## Platelet-rich plasma proteins in healthy elderly versus young adult humans

Platelet-rich plasma was prepared from the blood of healthy volunteers aged 60 and over and of healthy young adults in their twenties. Highly abundant plasma proteins were depleted before label-free data-independent mass spectrometry. The study set out to ask how the circulating protein content of this material, used clinically for tissue repair, differs with age.

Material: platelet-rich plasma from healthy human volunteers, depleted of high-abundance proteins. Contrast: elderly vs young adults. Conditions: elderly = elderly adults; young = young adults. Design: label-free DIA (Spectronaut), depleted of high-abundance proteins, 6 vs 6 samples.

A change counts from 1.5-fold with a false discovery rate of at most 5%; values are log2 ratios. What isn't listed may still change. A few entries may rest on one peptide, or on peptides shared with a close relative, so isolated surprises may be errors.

Of 683 proteins compared, 7 were higher and none lower in “elderly” than in “young”.

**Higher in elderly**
* SAA1, Serum amyloid A-1 protein | +6.2, 6/6 agree, q=0.02
* CRP, C-reactive protein | +5.4, 6/6 agree, q=0.04
* LBP, Lipopolysaccharide-binding protein | +2.5, 6/6 agree, q=0.02
* LRG1, Leucine-rich alpha-2-glycoprotein | +2.5, 6/6 agree, q=0.002
* ITIH3, Inter-alpha-trypsin inhibitor heavy chain H3 | +2.1, 6/6 agree, q=0.001
* C9, Complement component C9 | +2.0, 6/6 agree, q=0.004
* FGA, Fibrinogen alpha chain | +1.3, 6/6 agree, q=0.01

The proteins higher in older donors are mostly liver-made acute-phase and innate-immunity proteins: serum amyloid A-1, C-reactive protein, lipopolysaccharide-binding protein and leucine-rich alpha-2-glycoprotein. This fits the low-grade inflammation often seen with age. These markers vary widely between individuals and rise sharply with minor infections.